**Polr2j, RNA polymerase II subunit J, Rattus norvegicus**

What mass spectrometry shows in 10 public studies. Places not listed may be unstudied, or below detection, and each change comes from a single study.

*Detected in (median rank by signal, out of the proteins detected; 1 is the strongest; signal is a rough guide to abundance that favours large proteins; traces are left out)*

- thymus; rank 1500 of 3800 (1 study)
- atrial cardiomyocytes; rank 2200 of 4400 (1 study)
- RCS cells; rank 2300 of 3400 (1 study)
- cardiomyocytes; rank 2700 of 4000 (1 study)
- bone marrow mesenchymal stromal cells; rank 3900 of 7300 (1 study)
- INS-1 cells; rank 3200 of 4600 (1 study)
- heart; rank 4000 of 6700 (1 study)
- neurointermediate lobe of pituitary; rank 4400 of 7400 (2 studies, 4300 to 4400)
- NR8383 cells; rank 4100 of 6000 (1 study)